## LARP6B – La-related protein 6B, Arabidopsis thaliana [O80567]

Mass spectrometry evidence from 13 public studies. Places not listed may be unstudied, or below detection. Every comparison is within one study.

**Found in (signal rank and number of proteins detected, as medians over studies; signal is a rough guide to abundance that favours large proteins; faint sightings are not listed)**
- leaf  rank 1900 of 3200 (3 studies, 1800 to 2900)
- shoot  rank 2200 of 4100 (2 studies, 1800 to 2700)
- seedling  rank 2700 of 5400 (4 studies, 1300 to 3200)
- root  rank 2500 of 4800 (3 studies, 630 to 2800)

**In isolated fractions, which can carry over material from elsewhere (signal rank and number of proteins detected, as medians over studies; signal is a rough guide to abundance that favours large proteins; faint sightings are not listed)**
- chloroplasts  rank 1000 of 3700 (1 study)

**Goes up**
- phosphate vs phosphate-starved — Arabidopsis thaliana suspension cell cultures — 1.7x (n=4)

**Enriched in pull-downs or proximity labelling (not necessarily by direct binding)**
- UV crosslinked vs non-crosslinked oligo(dT) capture — oligo(dT) RNA interactome capture pull-downs from leaves of mature Arabidopsis thaliana Col-0 plants — 3.6x (n=4)